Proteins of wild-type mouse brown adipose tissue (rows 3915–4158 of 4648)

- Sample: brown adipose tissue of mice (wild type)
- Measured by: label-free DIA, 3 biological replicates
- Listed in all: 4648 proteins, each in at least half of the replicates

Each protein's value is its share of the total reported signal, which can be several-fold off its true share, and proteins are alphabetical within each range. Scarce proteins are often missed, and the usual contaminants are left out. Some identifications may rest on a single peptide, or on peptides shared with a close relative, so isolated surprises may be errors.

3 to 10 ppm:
Gene,Accession,Protein name
Abat,P61922,"4-aminobutyrate aminotransferase, mitochondrial"
Acsl3,Q9CZW4,Fatty acid CoA ligase Acsl3
Adam17,Q9Z0F8,Disintegrin and metalloproteinase domain-containing protein 17
Adgre5,Q9Z0M6,Adhesion G protein-coupled receptor E5
Adtrp,Q8C138,Androgen-dependent TFPI-regulating protein
Agfg2,Q80WC7,Arf-GAP domain and FG repeat-containing protein 2
Akap8,Q9DBR0,A-kinase anchor protein 8
Ankmy2,Q3TPE9,Ankyrin repeat and MYND domain-containing protein 2
Appl2,Q8K3G9,DCC-interacting protein 13-beta
Arfgap1,Q9EPJ9,ADP-ribosylation factor GTPase-activating protein 1
Arfgef1,G3X9K3,Brefeldin A-inhibited guanine nucleotide-exchange protein 1
Arfrp1,Q8BXL7,ADP-ribosylation factor-related protein 1
Arhgap26,Q6ZQ82,Rho GTPase-activating protein 26
Arhgap35,Q91YM2,Rho GTPase-activating protein 35
Arhgef15,Q5FWH6,Rho guanine nucleotide exchange factor 15
Arhgef2,Q60875,Rho guanine nucleotide exchange factor 2
Arih2,Q9Z1K6,E3 ubiquitin-protein ligase ARIH2
Armh3,Q6PD19,Armadillo-like helical domain-containing protein 3
Atg5,Q99J83,Autophagy protein 5
Atg9a,Q68FE2,Autophagy-related protein 9A
Bcap29,Q61334,B-cell receptor-associated protein 29
Bcas3,Q8CCN5,BCAS3 microtubule associated cell migration factor
Bnip2,O54940,BCL2/adenovirus E1B 19 kDa protein-interacting protein 2
Bri3,P28662,Membrane protein BRI3
C1s1,Q8CG14,Complement C1s-1 subcomponent
Ccdc124,Q9D8X2,Coiled-coil domain-containing protein 124
Ccdc6,D3YZP9,Coiled-coil domain-containing protein 6
Cd34,Q64314,Hematopoietic progenitor cell antigen CD34
Cd82,P40237,CD82 antigen
Cdc73,Q8JZM7,Parafibromin
Cdkn1b,P46414,Cyclin-dependent kinase inhibitor 1B
Cfp,P11680,Properdin
Cnot2,Q8C5L3,CCR4-NOT transcription complex subunit 2
Cog1,Q9Z160,Conserved oligomeric Golgi complex subunit 1
Cog6,Q8R3I3,Conserved oligomeric Golgi complex subunit 6
Cog7,Q3UM29,Conserved oligomeric Golgi complex subunit 7
Col5a1,O88207,Collagen alpha-1(V) chain
Commd1,Q8K4M5,COMM domain-containing protein 1
Cpn1,Q9JJN5,Carboxypeptidase N catalytic chain
Crnkl1,P63154,Crooked neck-like protein 1
Csnk1g1,Q8BTH8,Casein kinase I isoform gamma-1
Cstf1,Q99LC2,Cleavage stimulation factor subunit 1
Cstf2,Q8BIQ5,Cleavage stimulation factor subunit 2
Cyth3/Cyth2/Cyth4/…,O08967,Cytohesin-3
Dagla,Q6WQJ1,Diacylglycerol lipase-alpha
Dhtkd1,A2ATU0,2-oxoadipate dehydrogenase complex component E1
Dhx29,Q6PGC1,ATP-dependent RNA helicase DHX29
Dip2a,Q8BWT5,Disco-interacting protein 2 homolog A
Dis3l2,Q8CI75,DIS3-like exonuclease 2
Dnaja4,Q9JMC3,DnaJ homolog subfamily A member 4
Dpm3,Q9D1Q4,Dolichol-phosphate mannosyltransferase subunit 3
Elmo1,Q8BPU7,Engulfment and cell motility protein 1
Elmo2/Elmo1,Q8BHL5,Engulfment and cell motility protein 2
Elp2,Q91WG4,Elongator complex protein 2
Eml1,Q05BC3,Echinoderm microtubule-associated protein-like 1
Eno2,P17183,Gamma-enolase
Eogt,Q8BYW9,EGF domain-specific O-linked N-acetylglucosamine transferase
Epx,P49290,Eosinophil peroxidase
Exosc6,Q8BTW3,Exosome complex component MTR3
F10,O88947,Coagulation factor X
Fam20b,Q8VCS3,Glycosaminoglycan xylosylkinase
Fam241a,Q9CZL2,Uncharacterized protein FAM241A
Fam3c,Q91VU0,Protein FAM3C
Fam91a1,Q3UVG3,Protein FAM91A1
Fbxo4,Q8CHQ0,F-box only protein 4
Fdft1,P53798,Squalene synthase
Fgd5,Q80UZ0,"FYVE, RhoGEF and PH domain-containing protein 5"
Fhip2a,Q8CDM8,FHF complex subunit HOOK interacting protein 2A
Fip1l1,Q9D824,Pre-mRNA 3'-end-processing factor FIP1
Fto,Q8BGW1,Alpha-ketoglutarate-dependent dioxygenase FTO
Fut8,Q9WTS2,"Alpha-(1,6)-fucosyltransferase"
Fyco1,Q8VDC1,FYVE and coiled-coil domain-containing protein 1
G6pc3,Q6NSQ9,Glucose-6-phosphatase 3
Gabarapl1,Q8R3R8,Gamma-aminobutyric acid receptor-associated protein-like 1
Galt,Q03249,Galactose-1-phosphate uridylyltransferase
Gamt,O35969,Guanidinoacetate N-methyltransferase
Gatad2b,Q8VHR5,Transcriptional repressor p66-beta
Ghdc,Q99J23,GH3 domain-containing protein
Gimap8,Q75N62,GTPase IMAP family member 8
Golga3,P55937,Golgin subfamily A member 3
Golga5,Q9QYE6,Golgin subfamily A member 5
Golga7,Q91W53,Golgin subfamily A member 7
Gpat3,Q8C0N2,Glycerol-3-phosphate acyltransferase 3
Grk2,Q99MK8,Beta-adrenergic receptor kinase 1
Hcls1,P49710,Hematopoietic lineage cell-specific protein
Hdac10,Q6P3E7,Polyamine deacetylase HDAC10
Hdgfl2,Q3UMU9,Hepatoma-derived growth factor-related protein 2
Hebp2,Q9WU63,Heme-binding protein 2
Hectd1,Q69ZR2,E3 ubiquitin-protein ligase HECTD1
Hexim1,Q8R409,Protein HEXIM1
Hip1,Q8VD75,Huntingtin-interacting protein 1
Ifi211,P0DOV1,Interferon-activable protein 211
Ift25,Q9D6H2,Intraflagellar transport protein 25 homolog
Ighv3-6,P18531,Ig heavy chain V region 3-6
Il6st,Q00560,Interleukin-6 receptor subunit beta
Ints3,Q7TPD0,Integrator complex subunit 3
Itgb4,A2A863,Integrin beta-4
Iws1,Q8C1D8,Protein IWS1 homolog
Kiaa2013,Q91X21,Uncharacterized protein KIAA2013
Larp7,Q05CL8,La-related protein 7
Lmod1,Q8BVA4,Leiomodin-1
Ltbp4,Q8K4G1,Latent-transforming growth factor beta-binding protein 4
Man2a2,Q8BRK9,Alpha-mannosidase 2x
Man2b1,O09159,Lysosomal alpha-mannosidase
Mapre2,Q8R001,Microtubule-associated protein RP/EB family member 2
Mbnl1,Q9JKP5,Muscleblind-like protein 1
Mfap1a/Mfap1b,C0HKD8,Microfibrillar-associated protein 1A
Mfsd10,Q9D2V8,Major facilitator superfamily domain-containing protein 10
Mfsd3,Q5U419,Major facilitator superfamily domain-containing protein 3
Mgat1,P27808,"Alpha-1,3-mannosyl-glycoprotein 2-beta-N-acetylglucosaminyltransferase"
Mlst8,Q9DCJ1,Target of rapamycin complex subunit LST8
Mlxipl,Q99MZ3,Carbohydrate-responsive element-binding protein
Mpo,P11247,Myeloperoxidase
Mpp2,Q9WV34,MAGUK p55 subfamily member 2
Mtpn,P62774,Myotrophin
Mtrf1l,Q8BJU9,"Peptide chain release factor 1-like, mitochondrial"
Mttp,O08601,Microsomal triglyceride transfer protein large subunit
Myd88,P22366,Myeloid differentiation primary response protein MyD88
Myo1g/Myo1d,Q5SUA5,Unconventional myosin-Ig
Nagpa,Q8BJ48,N-acetylglucosamine-1-phosphodiester alpha-N-acetylglucosaminidase
Nasp,Q99MD9,Nuclear autoantigenic sperm protein
Nde1/Ndel1,Q9CZA6,Nuclear distribution protein nudE homolog 1
Noa1,Q9JJG9,Nitric oxide-associated protein 1
Nrbp2,Q91V36,Nuclear receptor-binding protein 2
Nt5c3b,Q3UFY7,7-methylguanosine phosphate-specific 5'-nucleotidase
Nt5m,Q8VCE6,"5'(3')-deoxyribonucleotidase, mitochondrial"
Nubp1,Q9R060,Cytosolic Fe-S cluster assembly factor NUBP1
Nucb2,P81117,Nucleobindin-2
Numb,Q9QZS3,Protein numb homolog
Nup214,Q80U93,Nuclear pore complex protein Nup214
Nup43,P59235,Nucleoporin Nup43
Nup88,Q8CEC0,Nuclear pore complex protein Nup88
Oard1,Q8R5F3,ADP-ribose glycohydrolase OARD1
Osbpl8,B9EJ86,Oxysterol-binding protein-related protein 8
Pacs1,Q8K212,Phosphofurin acidic cluster sorting protein 1
Parp12,Q8BZ20,Protein mono-ADP-ribosyltransferase PARP12
Pex19,Q8VCI5,Peroxisomal biogenesis factor 19
Pgm2l1,Q8CAA7,"Glucose 1,6-bisphosphate synthase"
Phkg2,Q9DB30,"Phosphorylase b kinase gamma catalytic chain, liver/testis isoform"
Pik3cb,Q8BTI9,"Phosphatidylinositol 4,5-bisphosphate 3-kinase catalytic subunit beta isoform"
Pik3r4,Q8VD65,Phosphoinositide 3-kinase regulatory subunit 4
Pip4p1,Q3TWL2,"Type 1 phosphatidylinositol 4,5-bisphosphate 4-phosphatase"
Pkn2,Q8BWW9,Serine/threonine-protein kinase N2
Pla2g6,P97819,85/88 kDa calcium-independent phospholipase A2
Pltp,P55065,Phospholipid transfer protein
Pnkd,Q69ZP3,Probable thioesterase PNKD
Poglut3,G5E897,Protein O-glucosyltransferase 3
Poldip3,Q8BG81,Polymerase delta-interacting protein 3
Polrmt,Q8BKF1,"DNA-directed RNA polymerase, mitochondrial"
Ppp1r12b,Q8BG95,Protein phosphatase 1 regulatory subunit 12B
Ppp1r9b,Q6R891,Neurabin-2
Ppp4r1,Q8K2V1,Serine/threonine-protein phosphatase 4 regulatory subunit 1
Ppwd1,Q8CEC6,Peptidylprolyl isomerase domain and WD repeat-containing protein 1
Prkd2,Q8BZ03,Serine/threonine-protein kinase D2
Prrc2a,Q7TSC1,Protein PRRC2A
Psip1,Q99JF8,PC4 and SFRS1-interacting protein
Ptcd1,Q8C2E4,"Pentatricopeptide repeat-containing protein 1, mitochondrial"
Ptprd,Q64487,Receptor-type tyrosine-protein phosphatase delta
Pum2,Q80U58,Pumilio homolog 2
Q91WE4,Q91WE4,UPF0729 protein C18orf32 homolog
Q9CWB7,Q9CWB7,Glutaredoxin-like protein C5orf63 homolog
Rac2,Q05144,Ras-related C3 botulinum toxin substrate 2
Rbbp5,Q8BX09,Retinoblastoma-binding protein 5
Rbck1,Q9WUB0,RanBP-type and C3HC4-type zinc finger-containing protein 1
Rbfox2,Q8BP71,RNA binding protein fox-1 homolog 2
Rbm12,Q8R4X3,RNA-binding protein 12
Rbm7,Q9CQT2,RNA-binding protein 7
Rbp7,Q9EPC5,Retinoid-binding protein 7
Rbsn,Q80Y56,Rabenosyn-5
Rcn2,Q8BP92,Reticulocalbin-2
Rcn3,Q8BH97,Reticulocalbin-3
Rfc2,Q9WUK4,Replication factor C subunit 2
Rilp,Q5ND29,Rab-interacting lysosomal protein
Ripk1,Q60855,Receptor-interacting serine/threonine-protein kinase 1
Rnf114,Q9ET26,E3 ubiquitin-protein ligase RNF114
Rpa1,Q8VEE4,Replication protein A 70 kDa DNA-binding subunit
Rpap3,Q9D706,RNA polymerase II-associated protein 3
Rrm2b,Q6PEE3,Ribonucleoside-diphosphate reductase subunit M2 B
Rufy1,Q8BIJ7,RUN and FYVE domain-containing protein 1
Rusf1,Q91W34,RUS family member 1
Rxra/Rxrb/Rxrg,P28700,Retinoic acid receptor RXR-alpha
Ryr1,E9PZQ0,Ryanodine receptor 1
Sbf1,Q6ZPE2,Myotubularin-related protein 5
Sdhaf2,Q8C6I2,"Succinate dehydrogenase assembly factor 2, mitochondrial"
Sh3pxd2b/Sh3pxd2a,A2AAY5,SH3 and PX domain-containing protein 2B
Shtn1,Q8K2Q9,Shootin-1
Sidt2,Q8CIF6,SID1 transmembrane family member 2
Slc25a17,O70579,Peroxisomal membrane protein PMP34
Slc9a1,Q61165,Sodium/hydrogen exchanger 1
Smarcd2,Q99JR8,SWI/SNF-related matrix-associated actin-dependent regulator of chromatin subfamily D member 2
Smoc1,Q8BLY1,SPARC-related modular calcium-binding protein 1
Smpd4,Q6ZPR5,Sphingomyelin phosphodiesterase 4
Smtn,Q921U8,Smoothelin
Snx10,Q9CWT3,Sorting nexin-10
Spart,Q8R1X6,Spartin
Spcs3,Q6ZWQ7,Signal peptidase complex subunit 3
Sphk2,Q9JIA7,Sphingosine kinase 2
Stag2/Stag1,O35638,Cohesin subunit SA-2
Stmn1,P54227,Stathmin
Stmn2,P55821,Stathmin-2
Strip1,Q8C079,Striatin-interacting protein 1
Stx16,Q8BVI5,Syntaxin-16
Supt4h1a/Supt4h1b,P63271,Transcription elongation factor SPT4-A
Surf6,P70279,Surfeit locus protein 6
Sympk,Q80X82,Symplekin
Sypl2,O89104,Synaptophysin-like protein 2
Syt1,P46096,Synaptotagmin-1
Tbce,Q8CIV8,Tubulin-specific chaperone E
Tcaf2,Q921K8,TRPM8 channel-associated factor 2
Tex2,Q6ZPJ0,Testis-expressed protein 2
Tfb1m,Q8JZM0,"Dimethyladenosine transferase 1, mitochondrial"
Tfb2m,Q3TL26,"Dimethyladenosine transferase 2, mitochondrial"
Tgoln1,Q62313,Trans-Golgi network integral membrane protein 1
Thbd,P15306,Thrombomodulin
Timm8b,P62077,Mitochondrial import inner membrane translocase subunit Tim8 B
Tm9sf1,Q9DBU0,Transmembrane 9 superfamily member 1
Tmem168,Q91VX9,Transmembrane protein 168
Tmem214,Q8BM55,Transmembrane protein 214
Tmem38a,Q3TMP8,Trimeric intracellular cation channel type A
Tmem53,Q9D0Z3,Transmembrane protein 53
Tnni1,Q9WUZ5,"Troponin I, slow skeletal muscle"
Tor1a,Q9ER39,Torsin-1A
Tor1b,Q9ER41,Torsin-1B
Trim16,Q99PP9,Tripartite motif-containing protein 16
Trip12,G5E870,E3 ubiquitin-protein ligase TRIP12
Trmt5,Q9D0C4,tRNA (guanine(37)-N(1))-methyltransferase
Tspan14,Q8QZY6,Tetraspanin-14
Tspan31,Q9CQ88,Tetraspanin-31
Ube3c,Q80U95,Ubiquitin-protein ligase E3C
Uqcc6,Q8BTC1,Ubiquinol-cytochrome c reductase complex assembly factor 6
Vma22,Q8VE99,Vacuolar ATPase assembly protein VMA22
Vps28,Q9D1C8,Vacuolar protein sorting-associated protein 28 homolog
Vps33b,P59016,Vacuolar protein sorting-associated protein 33B
Washc4,Q3UMB9,WASH complex subunit 4
Washc5,Q8C2E7,WASH complex subunit 5
Wdr91,Q7TMQ7,WD repeat-containing protein 91
Yipf5,Q9EQQ2,Protein YIPF5
Zdhhc5,Q8VDZ4,Palmitoyltransferase ZDHHC5
Zer1,Q80ZJ6,Protein zer-1 homolog
Zfand2b,Q91X58,AN1-type zinc finger protein 2B
Znf22,Q9ERU3,Zinc finger protein 22
Znf512,Q69Z99,Zinc finger protein 512
Znrf2,Q71FD5,E3 ubiquitin-protein ligase ZNRF2
Zswim8,Q3UHH1,Zinc finger SWIM domain-containing protein 8